## LOC100072612, Purine nucleoside phosphorylase, Equus caballus

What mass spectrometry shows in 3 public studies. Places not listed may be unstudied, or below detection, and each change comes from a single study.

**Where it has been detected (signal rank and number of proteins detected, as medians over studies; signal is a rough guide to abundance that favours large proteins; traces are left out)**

• dental pulp: rank 150 of 880 (1 study)
• articular cartilage: rank 310 of 3000 (1 study)
• common digital extensor tendon: rank 1300 of 3800 (1 study)
• superficial digital flexor tendon: rank 1500 of 4600 (1 study)
• deep digital flexor tendon: rank 1400 of 3900 (1 study)